**Oryza sativa Os02g0821200 (Large ribosomal subunit protein eL28)**

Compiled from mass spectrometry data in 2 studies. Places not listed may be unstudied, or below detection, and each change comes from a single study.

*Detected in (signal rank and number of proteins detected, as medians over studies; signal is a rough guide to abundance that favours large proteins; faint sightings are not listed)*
- seed — #240 of 6000 (1 study)
- leaf — #1500 of 7000 (2 studies, 730 to 2300)

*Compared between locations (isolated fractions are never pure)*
- seed vs leaf, in Oryza sativa: 4× higher (n=3)